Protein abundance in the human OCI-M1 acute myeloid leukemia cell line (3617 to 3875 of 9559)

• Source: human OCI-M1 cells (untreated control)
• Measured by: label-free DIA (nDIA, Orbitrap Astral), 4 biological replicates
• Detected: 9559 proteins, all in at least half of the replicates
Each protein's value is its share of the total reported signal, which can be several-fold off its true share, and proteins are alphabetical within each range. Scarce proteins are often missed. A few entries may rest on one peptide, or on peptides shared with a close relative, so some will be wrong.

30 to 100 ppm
• ABHD16A [O95870]
• ABRAXAS2 [Q15018]
• ACP3 [P15309]
• ACTR10 [Q9NZ32]
• ADD3 [Q9UEY8]
• ADNP [Q9H2P0]
• AIDA [Q96BJ3]
• AKR7L [Q8NHP1]
• ALAD [P13716]
• ALG1 [Q9BT22]
• ALG6 [Q9Y672]
• ANAPC5 [Q9UJX4]
• ANKMY2 [Q8IV38]
• ANKRD27 [Q96NW4]
• ANKRD28 [O15084]
• ANKZF1 [Q9H8Y5]
• ARFGEF2 [Q9Y6D5]
• ARGLU1 [Q9NWB6]
• ARHGAP35 [Q9NRY4]
• ARID1A [O14497]
• ARMC10 [Q8N2F6]
• ASDURF [L0R819]
• ATCAY [Q86WG3]
• ATP2B3 [Q16720]
• BABAM1 [Q9NWV8]
• BAG5 [Q9UL15]
• BASP1 [P80723]
• BCKDHA [P12694]
• BCL7B [Q9BQE9]
• BCR [P11274]
• BRCC3 [P46736]
• C8orf33 [Q9H7E9]
• CBL [P22681]
• CCNB2 [O95067]
• CD33 [P20138]
• CDC42SE1 [Q9NRR8]
• CDCA8 [Q53HL2]
• CDK5RAP1 [Q96SZ6]
• CHMP1A [Q9HD42]
• CHP1 [Q99653]
• CIAO2A [Q9H5X1]
• CNOT11 [Q9UKZ1]
• COG5 [Q9UP83]
• COMMD10 [Q9Y6G5]
• COMMD7 [Q86VX2]
• COQ6 [Q9Y2Z9]
• COQ9 [O75208]
• CTU2 [Q2VPK5]
• CUL5 [Q93034]
• CUL7 [Q14999]
• CUX1 [P39880]
• DAP [P51397]
• DCTN6 [O00399]
• DENND10P1 [Q6NSW5]
• DGCR8 [Q8WYQ5]
• DYNC2H1 [Q8NCM8]
• EDEM3 [Q9BZQ6]
• ELMO1 [Q92556]
• FAM136A [Q96C01]
• FARS2 [O95363]
• FBXL12 [Q9NXK8]
• FCF1 [Q9Y324]
• FHIP2A [Q5W0V3]
• FHL3 [Q13643]
• FUNDC2 [Q9BWH2]
• FYTTD1 [Q96QD9]
• GABARAPL2 [P60520]
• GALK2 [Q01415]
• GALNT1 [Q10472]
• GATB [O75879]
• GATD1 [Q8NB37]
• GBP1 [P32455]
• GDAP2 [Q9NXN4]
• GEMIN6 [Q8WXD5]
• GGPS1 [O95749]
• GIT1 [Q9Y2X7]
• GK [P32189]
• GOLGA7 [Q7Z5G4]
• GOSR1 [O95249]
• GRIPAP1 [Q4V328]
• GRN [P28799]
• GSTA5 [Q7RTV2]
• GTF2H4 [Q92759]
• GTPBP10 [A4D1E9]
• HABP2 [Q14520]
• HACL1 [Q9UJ83]
• HCCS [P53701]
• HDHD5 [Q9BXW7]
• HEATR3 [Q7Z4Q2]
• HECTD3 [Q5T447]
• HIF1AN [Q9NWT6]
• HMG20A [Q9NP66]
• HS2ST1 [Q7LGA3]
• IDH3G [P51553]
• IKBKB [O14920]
• INCENP [Q9NQS7]
• INTS1 [Q8N201]
• INTS9 [Q9NV88]
• KCNAB2 [Q13303]
• KLHDC4 [Q8TBB5]
• KRI1 [Q8N9T8]
• KYAT1 [Q16773]
• LAGE3 [Q14657]
• LANCL2 [Q9NS86]
• LDB1 [Q86U70]
• LEMD2 [Q8NC56]
• LGALS8 [O00214]
• LMCD1 [Q9NZU5]
• MAP1B [P46821]
• MARCKSL1 [P49006]
• MARK2 [Q7KZI7]
• MAU2 [Q9Y6X3]
• MBD3 [O95983]
• ME3 [Q16798]
• MED14 [O60244]
• MFGE8 [Q08431]
• MIEN1 [Q9BRT3]
• MLH1 [P40692]
• MMS22L [Q6ZRQ5]
• MNAT1 [P51948]
• MOSPD2 [Q8NHP6]
• MRFAP1 [Q9Y605]
• MRPS11 [P82912]
• MRPS18A [Q9NVS2]
• MRPS30 [Q9NP92]
• MSH3 [P20585]
• MSMO1 [Q15800]
• MT-CYB [P00156]
• MTA1 [Q13330]
• MTIF2 [P46199]
• MTMR14 [Q8NCE2]
• MVK [Q03426]
• MZT2B [Q6NZ67]
• NAA20 [P61599]
• NDUFA3 [O95167]
• NDUFB5 [O43674]
• NDUFB6 [O95139]
• NECAP1 [Q8NC96]
• NFIA [Q12857]
• NHEJ1 [Q9H9Q4]
• NIPBL [Q6KC79]
• NOCT [Q9UK39]
• NOL4L [Q96MY1]
• NUDT10 [Q8NFP7]
• OCRL [Q01968]
• OS9 [Q13438]
• PANK4 [Q9NVE7]
• PCF11 [O94913]
• PCYOX1 [Q9UHG3]
• PCYT1B [Q9Y5K3]
• PDE6D [O43924]
• PET100 [P0DJ07]
• PHPT1 [Q9NRX4]
• PIGK [Q92643]
• PIK3C2A [O00443]
• PIP4K2B [P78356]
• PLCG1 [P19174]
• PLS1 [Q14651]
• PLTP [P55058]
• POFUT2 [Q9Y2G5]
• POLE [Q07864]
• POLE4 [Q9NR33]
• POLG2 [Q9UHN1]
• POP4 [O95707]
• POU2F1 [P14859]
• PPIC [P45877]
• PPM1A [P35813]
• PPP2R5A [Q15172]
• PRC1 [O43663]
• PRORP [O15091]
• PRUNE2 [Q8WUY3]
• PTGR2 [Q8N8N7]
• PURB [Q96QR8]
• QRICH1 [Q2TAL8]
• RAB22A [Q9UL26]
• RAB32 [Q13637]
• RAB43 [Q86YS6]
• RABEP2 [Q9H5N1]
• RASSF5 [Q8WWW0]
• RBM5 [P52756]
• RBM7 [Q9Y580]
• RFK [Q969G6]
• RILP [Q96NA2]
• RIOX1 [Q9H6W3]
• RNASET2 [O00584]
• RPS6KB1 [P23443]
• RRP8 [O43159]
• RSRC2 [Q7L4I2]
• RTN1 [Q16799]
• SAMHD1 [Q9Y3Z3]
• SCAF8 [Q9UPN6]
• SCARB2 [Q14108]
• SCLY [Q96I15]
• SCO2 [O43819]
• SEL1L [Q9UBV2]
• SFSWAP [Q12872]
• SH3GLB2 [Q9NR46]
• SHPK [Q9UHJ6]
• SLC25A21 [Q9BQT8]
• SLC35D1 [Q9NTN3]
• SLC38A2 [Q96QD8]
• SLC44A1 [Q8WWI5]
• SLC4A1AP [Q9BWU0]
• SLC50A1 [Q9BRV3]
• SLX9 [Q9NSI2]
• SMARCAD1 [Q9H4L7]
• SMARCD3 [Q6STE5]
• SRPK2 [P78362]
• STAU2 [Q9NUL3]
• STRIP1 [Q5VSL9]
• STRN [O43815]
• STXBP6 [Q8NFX7]
• SUDS3 [Q9H7L9]
• SUN2 [Q9UH99]
• TACC3 [Q9Y6A5]
• TBC1D10B [Q4KMP7]
• TBC1D17 [Q9HA65]
• TBC1D5 [Q92609]
• TBC1D9 [Q6ZT07]
• TBCC [Q15814]
• TEX264 [Q9Y6I9]
• TFB2M [Q9H5Q4]
• TGFB1 [P01137]
• THEM6 [Q8WUY1]
• TIMM21 [Q9BVV7]
• TMEM160 [Q9NX00]
• TMEM87A [Q8NBN3]
• TP53 [P04637]
• TP53I3 [Q53FA7]
• TRAFD1 [O14545]
• TRAPPC1 [Q9Y5R8]
• TRIM16 [O95361]
• TRPC5 [Q9UL62]
• TTI1 [O43156]
• TTI2 [Q6NXR4]
• TXNIP [Q9H3M7]
• UBA7 [P41226]
• UBE2J1 [Q9Y385]
• UBL5 [Q9BZL1]
• UNG [P13051]
• UPF3B [Q9BZI7]
• URI1 [O94763]
• UTP14C [Q5TAP6]
• UXT [Q9UBK9]
• VIRMA [Q69YN4]
• VPS11 [Q9H270]
• VPS33A [Q96AX1]
• VWA5A [O00534]
• WASHC2A [Q641Q2]
• WDHD1 [O75717]
• WDR44 [Q5JSH3]
• WNK3 [Q9BYP7]
• WRNIP1 [Q96S55]
• YLPM1 [P49750]
• YTHDC1 [Q96MU7]
• ZC3H7B [Q9UGR2]
• ZC3HC1 [Q86WB0]
• ZNG1A [Q9BRT8]
• ZWILCH [Q9H900]